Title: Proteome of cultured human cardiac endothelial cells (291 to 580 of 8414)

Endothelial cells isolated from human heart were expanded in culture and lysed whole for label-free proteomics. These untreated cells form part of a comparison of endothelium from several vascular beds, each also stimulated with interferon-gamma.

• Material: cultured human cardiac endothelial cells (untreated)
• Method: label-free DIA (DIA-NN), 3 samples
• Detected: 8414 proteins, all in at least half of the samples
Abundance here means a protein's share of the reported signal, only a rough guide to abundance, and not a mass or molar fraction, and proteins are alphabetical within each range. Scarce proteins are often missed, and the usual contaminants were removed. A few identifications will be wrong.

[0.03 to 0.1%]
ACLY (ATP-citrate synthase); AHCY (Adenosylhomocysteinase); AKR1A1 (Aldo-keto reductase family 1 member A1); AKR1B1 (Aldo-keto reductase family 1 member B1); ALDH1A1 (Aldehyde dehydrogenase 1A1); ANP32B (Acidic leucine-rich nuclear phosphoprotein 32 family member B); AP2S1 (AP-2 complex subunit sigma); APMAP (Adipocyte plasma membrane-associated protein); APRT (Adenine phosphoribosyltransferase); ARCN1 (Coatomer subunit delta); ARF3/ARF1 (ADP-ribosylation factor 3); ARPC1B (Actin-related protein 2/3 complex subunit 1B); ARPC2 (Actin-related protein 2/3 complex subunit 2); ARPC5 (Actin-related protein 2/3 complex subunit 5); ATP1A1 (Sodium/potassium-transporting ATPase subunit alpha-1); ATP5F1C (ATP synthase F(1) complex subunit gamma, mitochondrial); ATP5MG (ATP synthase F(0) complex subunit g, mitochondrial); ATP6V0C (V-type proton ATPase 16 kDa proteolipid subunit c); BANF1 (Barrier-to-autointegration factor); BAX (Apoptosis regulator BAX); BCAP31 (B-cell receptor-associated protein 31); BSG (Basigin); C1QBP (Complement component 1 Q subcomponent-binding protein, mitochondrial); CALM1/CALM2/CALM3 (Calmodulin-1); CAPN2 (Calpain-2 catalytic subunit); CAPNS1 (Calpain small subunit 1); CAPZA2 (F-actin-capping protein subunit alpha-2); CAPZB (F-actin-capping protein subunit beta).
CCN1 (CCN family member 1); CCN2 (CCN family member 2); CCT2 (T-complex protein 1 subunit beta); CCT3 (T-complex protein 1 subunit gamma); CCT4 (T-complex protein 1 subunit delta); CCT5 (T-complex protein 1 subunit epsilon); CCT6A (T-complex protein 1 subunit zeta); CCT7 (T-complex protein 1 subunit eta); CD44 (CD44 antigen); CD93 (Complement component C1q receptor); CDC42 (Cell division control protein 42 homolog); CDH5 (Cadherin-5); CLTA (Clathrin light chain A); CLTCL1/CLTC (Clathrin heavy chain 2); CMPK1 (UMP-CMP kinase); COL4A2 (Collagen alpha-2(IV) chain); COLGALT1 (Procollagen galactosyltransferase 1); COPA (Coatomer subunit alpha); COPB1 (Coatomer subunit beta); COPB2 (Coatomer subunit beta'); CORO1C (Coronin-1C); COTL1 (Coactosin-like protein); COX5B (Cytochrome c oxidase subunit 5B, mitochondrial); COX7C (Cytochrome c oxidase subunit 7C, mitochondrial); CSTB (Cystatin-B); CTSZ (Cathepsin Z); CTTN (Src substrate cortactin); CUTA (Protein CutA).
CYB5R3 (NADH-cytochrome b5 reductase 3); DBN1 (Drebrin); DDT (D-dopachrome decarboxylase); DDX3X/DDX3Y (ATP-dependent RNA helicase DDX3X); DHX9 (ATP-dependent RNA helicase A); DNAJB4 (DnaJ homolog subfamily B member 4); DPYSL4 (Dihydropyrimidinase-related protein 4); DSTN (Destrin); DYNC1H1 (Cytoplasmic dynein 1 heavy chain 1); DYSF (Dysferlin); EEA1 (Early endosome antigen 1); EHD4 (EH domain-containing protein 4); EIF6 (Eukaryotic translation initiation factor 6); ENG (Endoglin); EPPK1/PLEC (Epiplakin); ERP29 (Endoplasmic reticulum resident protein 29); ERP44 (Endoplasmic reticulum resident protein 44); ETFA (Electron transfer flavoprotein subunit alpha, mitochondrial); EZR (Ezrin); F11R (Junctional adhesion molecule A); FAU (Ubiquitin-like FUBI-ribosomal protein eS30 fusion protein); FBL (rRNA 2'-O-methyltransferase fibrillarin); FERMT3 (Fermitin family homolog 3); FKBP10 (Peptidyl-prolyl cis-trans isomerase FKBP10); FLNC (Filamin-C); G3BP1 (Ras GTPase-activating protein-binding protein 1); G6PD (Glucose-6-phosphate 1-dehydrogenase); GDF15 (Growth/differentiation factor 15).
GIMAP4 (GTPase IMAP family member 4); GLO1 (Lactoylglutathione lyase); GLUD1 (Glutamate dehydrogenase 1, mitochondrial); GOT2 (Aspartate aminotransferase, mitochondrial); GSN (Gelsolin); H2BC20P/H2BC19P (Putative histone H2B type 2-C); HADHA (Trifunctional enzyme subunit alpha, mitochondrial); HADHB (Trifunctional enzyme subunit beta, mitochondrial); HEXB (Beta-hexosaminidase subunit beta); HK1 (Hexokinase-1); HM13 (Signal peptide peptidase); HMGB1 (High mobility group protein B1); HNRNPDL (Heterogeneous nuclear ribonucleoprotein D-like); HNRNPH2 (Heterogeneous nuclear ribonucleoprotein H2); HNRNPL (Heterogeneous nuclear ribonucleoprotein L); HSPA1A/HSPA1B (Heat shock 70 kDa protein 1A); HSPA1L (Heat shock 70 kDa protein 1-like); HSPA4 (Heat shock 70 kDa protein 4); HTRA1 (Serine protease HTRA1); HYOU1 (Hypoxia up-regulated protein 1); ICAM2 (Intercellular adhesion molecule 2); IDH1 (Isocitrate dehydrogenase [NADP] cytoplasmic); ILF2 (Interleukin enhancer-binding factor 2); ILVBL (2-hydroxyacyl-CoA lyase 2); IQGAP1 (Ras GTPase-activating-like protein IQGAP1); KCTD12 (BTB/POZ domain-containing protein KCTD12); KHDRBS1 (KH domain-containing, RNA-binding, signal transduction-associated protein 1); KHSRP (Far upstream element-binding protein 2).
KPNB1 (Importin subunit beta-1); KRT18 (Keratin, type I cytoskeletal 18); KRT7 (Keratin, type II cytoskeletal 7); LMAN2 (Vesicular integral-membrane protein VIP36); LRRC59 (Leucine-rich repeat-containing protein 59); LYPLA2 (Acyl-protein thioesterase 2); MAP4 (Microtubule-associated protein 4); MARCKS (Myristoylated alanine-rich C-kinase substrate); MDH1 (Malate dehydrogenase, cytoplasmic); MGST2 (Microsomal glutathione S-transferase 2); MTPN (Myotrophin); MYO1C (Unconventional myosin-Ic); NACA (Nascent polypeptide-associated complex subunit alpha, muscle-specific form); NANS (N-acetylneuraminate-9-phosphate synthase); NAP1L1 (Nucleosome assembly protein 1-like 1); NEDD8 (Ubiquitin-like protein NEDD8); NME1 (Nucleoside diphosphate kinase A); NME2P1/NME2 (Putative nucleoside diphosphate kinase); NONO (Non-POU domain-containing octamer-binding protein); NPC2 (NPC intracellular cholesterol transporter 2); NT5E (5'-nucleotidase); OLA1 (Obg-like ATPase 1); PAFAH1B1 (Platelet-activating factor acetylhydrolase IB subunit beta); PCBP2 (Poly(rC)-binding protein 2); PDCD6IP (Programmed cell death 6-interacting protein); PEBP1 (Phosphatidylethanolamine-binding protein 1); PEPD (Xaa-Pro dipeptidase); PFKP (ATP-dependent 6-phosphofructokinase, platelet type).
PHB2 (Prohibitin-2); PON2 (Serum paraoxonase/arylesterase 2); PPA1 (Inorganic pyrophosphatase); PPA2 (Inorganic pyrophosphatase 2, mitochondrial); PPP1CB (Serine/threonine-protein phosphatase PP1-beta catalytic subunit); PPP2CB/PPP2CA (Serine/threonine-protein phosphatase 2A catalytic subunit beta isoform); PPP2R1A (Serine/threonine-protein phosphatase 2A 65 kDa regulatory subunit A alpha isoform); PRDX2 (Peroxiredoxin-2); PRDX3 (Thioredoxin-dependent peroxide reductase, mitochondrial); PRKDC (DNA-dependent protein kinase catalytic subunit); PRMT1 (Protein arginine N-methyltransferase 1); PROCR (Endothelial protein C receptor); PRSS23 (Serine protease 23); PRXL2A (Peroxiredoxin-like 2A); PSMA5 (Proteasome subunit alpha type-5); PSMA7 (Proteasome subunit alpha type-7); PSMB1 (Proteasome subunit beta type-1); PSMB2 (Proteasome subunit beta type-2); PSMC1 (26S proteasome regulatory subunit 4); PSME1 (Proteasome activator complex subunit 1); PTBP1 (Polypyrimidine tract-binding protein 1); RAB11A/RAB11B (Ras-related protein Rab-11A); RAC1 (Ras-related C3 botulinum toxin substrate 1); RAC2 (Ras-related C3 botulinum toxin substrate 2); RAC3/RAC1 (Ras-related C3 botulinum toxin substrate 3); RAP1B/RAP1A (Ras-related protein Rap-1b); RCN3 (Reticulocalbin-3); RHOA (Transforming protein RhoA).
RPL11 (Large ribosomal subunit protein uL5); RPL13A (Large ribosomal subunit protein uL13); RPL14 (Large ribosomal subunit protein eL14); RPL15 (Large ribosomal subunit protein eL15); RPL28 (Large ribosomal subunit protein eL28); RPL3 (Large ribosomal subunit protein uL3); RPL30 (Large ribosomal subunit protein eL30); RPL39/RPL39P5 (Large ribosomal subunit protein eL39); RPL5 (Large ribosomal subunit protein uL18); RPN1 (Dolichyl-diphosphooligosaccharide--protein glycosyltransferase subunit 1); RPS15 (Small ribosomal subunit protein uS19); RPS17 (Small ribosomal subunit protein eS17); RPS27/RPS27L (Small ribosomal subunit protein eS27); RPS7 (Small ribosomal subunit protein eS7); SCP2 (Sterol carrier protein 2); SEC22B (Vesicle-trafficking protein SEC22b); SEC31A (Protein transport protein Sec31A); SEC61B (Protein transport protein Sec61 subunit beta); SEC61G (Protein transport protein Sec61 subunit gamma); SEPTIN2 (Septin-2); SEPTIN7 (Septin-7); SERPINB6 (Serpin B6); SERPINB9 (Serpin B9); SFPQ (Splicing factor, proline- and glutamine-rich); SND1 (Staphylococcal nuclease domain-containing protein 1); SNRPE (Small nuclear ribonucleoprotein E); SNU13 (NHP2-like protein 1); SRA1 (Steroid receptor RNA activator 1).
SRSF7 (Serine/arginine-rich splicing factor 7); SSR1 (Translocon-associated protein subunit alpha); SSR4 (Translocon-associated protein subunit delta); ST13 (Hsc70-interacting protein); STMN1 (Stathmin); STT3A (Dolichyl-diphosphooligosaccharide--protein glycosyltransferase subunit STT3A); SUB1 (Activated RNA polymerase II transcriptional coactivator p15); TBCA (Tubulin-specific chaperone A); TCP1 (T-complex protein 1 subunit alpha); TMED10 (Transmembrane emp24 domain-containing protein 10); TMED9 (Transmembrane emp24 domain-containing protein 9); TNPO1 (Transportin-1); TOLLIP (Toll-interacting protein); TPD52L2 (Tumor protein D54); TPT1 (Translationally-controlled tumor protein); TRPV2 (Transient receptor potential cation channel subfamily V member 2); TUBB4A/TUBB4B (Tubulin beta-4A chain); TUBB4B/TUBB2A/TUBB2B (Tubulin beta-4B chain); TUFM (Elongation factor Tu, mitochondrial); TXN (Thioredoxin); UBE2L3 (Ubiquitin-conjugating enzyme E2 L3); UBE2N (Ubiquitin-conjugating enzyme E2 N); UBE2V1 (Ubiquitin-conjugating enzyme E2 variant 1); VAPA (Vesicle-associated membrane protein-associated protein A); VCL (Vinculin); VPS26A (Vacuolar protein sorting-associated protein 26A); WARS1 (Tryptophan--tRNA ligase, cytoplasmic); XRCC6 (X-ray repair cross-complementing protein 6).
YWHAB (14-3-3 protein beta/alpha); YWHAG (14-3-3 protein gamma); YWHAQ (14-3-3 protein theta).

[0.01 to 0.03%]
AK2 (Adenylate kinase 2, mitochondrial); ANXA3 (Annexin A3); AP2M1 (AP-2 complex subunit mu); APEX1 (DNA repair nuclease/redox regulator APEX1); ATP5MF (ATP synthase F(0) complex subunit f, mitochondrial); ATP5PD (ATP synthase peripheral stalk subunit d, mitochondrial); ATP5PO (ATP synthase peripheral stalk subunit OSCP, mitochondrial); ATP6V0D1 (V-type proton ATPase subunit d 1); CD55 (Complement decay-accelerating factor); CNN3 (Calponin-3); CORO1B (Coronin-1B).
COX6C (Cytochrome c oxidase subunit 6C); CRIP2 (Cysteine-rich protein 2); CSE1L (Exportin-2); CSRP1 (Cysteine and glycine-rich protein 1); CTNNA1 (Catenin alpha-1); DAD1 (Dolichyl-diphosphooligosaccharide--protein glycosyltransferase subunit DAD1); DCTN2 (Dynactin subunit 2); DPYSL3 (Dihydropyrimidinase-related protein 3); EIF3K (Eukaryotic translation initiation factor 3 subunit K); ERH (Enhancer of rudimentary homolog); ESD (S-formylglutathione hydrolase).
EWSR1 (RNA-binding protein EWS); FASN (Fatty acid synthase); FDXR (NADPH:adrenodoxin oxidoreductase, mitochondrial); FUBP1 (Far upstream element-binding protein 1); GLB1 (Beta-galactosidase); GLRX3 (Glutaredoxin-3); GNB1 (Guanine nucleotide-binding protein G(I)/G(S)/G(T) subunit beta-1); GNG12 (Guanine nucleotide-binding protein G(I)/G(S)/G(O) subunit gamma-12); HNRNPF (Heterogeneous nuclear ribonucleoprotein F); HNRNPUL2 (Heterogeneous nuclear ribonucleoprotein U-like protein 2); ITGB4 (Integrin beta-4).
LAP3 (Cytosol aminopeptidase); LYPLA1 (Acyl-protein thioesterase 1); MYH10 (Myosin-10); OTUB1 (Ubiquitin thioesterase OTUB1); PABPC1 (Polyadenylate-binding protein 1); PDLIM7 (PDZ and LIM domain protein 7); PEA15 (Astrocytic phosphoprotein PEA-15); PGLS (6-phosphogluconolactonase); PLBD2 (Putative phospholipase B-like 2); PLOD1 (Procollagen-lysine,2-oxoglutarate 5-dioxygenase 1); POSTN (Periostin).
PPME1 (Protein phosphatase methylesterase 1); PSMC4 (26S proteasome regulatory subunit 6B); RAB10 (Ras-related protein Rab-10); RAB5C (Ras-related protein Rab-5C); RAD23B (UV excision repair protein RAD23 homolog B); RANBP1 (Ran-specific GTPase-activating protein); RPL18A (Large ribosomal subunit protein eL20); RPS11 (Small ribosomal subunit protein uS17); RPS23 (Small ribosomal subunit protein uS12); RPS29 (Small ribosomal subunit protein uS14); RTCB (RNA-splicing ligase RtcB homolog).
SEC23A (Protein transport protein Sec23A); SNRPB (Small nuclear ribonucleoprotein-associated proteins B and B'); SPTAN1 (Spectrin alpha chain, non-erythrocytic 1); SPTBN1 (Spectrin beta chain, non-erythrocytic 1); TNS1 (Tensin-1); TXNL1 (Thioredoxin-like protein 1); TXNRD1 (Thioredoxin reductase 1, cytoplasmic); YBX1 (Y-box-binding protein 1).